# TGFB1I1 – Transforming growth factor beta-1-induced transcript 1 protein in Bos taurus

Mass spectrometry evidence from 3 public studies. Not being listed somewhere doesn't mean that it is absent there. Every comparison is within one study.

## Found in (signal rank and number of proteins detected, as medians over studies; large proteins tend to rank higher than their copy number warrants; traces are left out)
granulosa cells; rank 950 of 4100 (1 study)
kidney; rank 2400 of 5200 (1 study)

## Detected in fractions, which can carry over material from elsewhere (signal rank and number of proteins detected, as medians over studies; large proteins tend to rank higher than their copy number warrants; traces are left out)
ovarian cortex, decellularized extracellular matrix; rank 210 of 1900 (1 study)
ovarian medulla, decellularized extracellular matrix; rank 240 of 2200 (1 study)
oviduct, decellularized extracellular matrix; rank 270 of 2500 (1 study)
endometrium, decellularized extracellular matrix; rank 450 of 1900 (1 study)

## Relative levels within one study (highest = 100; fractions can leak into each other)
ovarian cortex decellularized extracellular matrix 100, ovarian medulla decellularized extracellular matrix 95, oviduct decellularized extracellular matrix 70, endometrium decellularized extracellular matrix 35

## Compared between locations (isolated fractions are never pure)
Bos taurus decellularized extracellular matrix; endometrium vs oviduct: 2x lower (n=10)